# ttgC, Probable efflux pump outer membrane protein TtgC, Pseudomonas putida [Q88N32]

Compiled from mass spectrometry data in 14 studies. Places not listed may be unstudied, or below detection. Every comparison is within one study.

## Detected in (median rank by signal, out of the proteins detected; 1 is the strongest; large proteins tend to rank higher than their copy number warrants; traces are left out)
  cultured cells: #740 of 2000 (13 studies, middle half 520 to 780)

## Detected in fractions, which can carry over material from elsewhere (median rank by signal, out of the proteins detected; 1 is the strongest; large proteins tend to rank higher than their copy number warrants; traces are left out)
  cultured cells, membranes: #210 of 2400 (1 study)

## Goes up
  engineered Pseudomonas putida KT2440 strain grown in M9 minimal medium; p-coumarate added to D-alanine and L-malate vs D-alanine and L-malate alone: 4.9× (n=3)
  Pseudomonas putida KT2440 strain HGL0496 cultured in M9 glucose medium; isoprenol vs no isoprenol: 4.1× (n=3)
  Pseudomonas putida KT2440 strain HGL0638 cultured in M9 glucose medium; isoprenol vs no isoprenol: 3.6× (n=3)
  Pseudomonas putida KT2440 wild-type strain cultures; acetate vs glucose as carbon source: 2.3× (n=3)
  Pseudomonas putida KT2440 wild-type cells carrying plasmid pTE518; 2 g/L isoprenol vs glucose: 2× (n=2)
  Pseudomonas putida KT2440 engineered strain 2595; 24 h vs 8 h in deepwell plates: 1.6× (n=3)
  Pseudomonas putida KT2440 engineered strain 2595; 48 h vs 8 h in deepwell plates: 1.9× (n=3)
  Pseudomonas putida KT2440 engineered strain 2595; 48 h vs 8 h in tubes: 1.7× (n=3)

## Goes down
  engineered Pseudomonas putida KT2440 strain 2162 cells; gacA deletion vs parent strain: 6.3× (n=4)
  Pseudomonas putida KT2440 CRISPRi strains engineered for isoprenol production; CRISPRi PP_0812+PP_0813 vs control strain: 1.6× (n=3)
  Pseudomonas putida KT2440 CRISPRi strains engineered for isoprenol production; CRISPRi PP_0812+PP_0815+PP_4189 vs control strain: 1.6× (n=3)
  rhamnolipid-producing Pseudomonas putida JAG1 (KT2440 derivative) cells grown in M9 mineral medium; acetate vs glucose as sole carbon source: 1.6× (n=5)

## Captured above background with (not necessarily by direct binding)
  Pseudomonas putida KT2440 cells labeled in situ and enriched on streptavidin; PQQ2 probe vs native PQQ: 2.2× (n=4)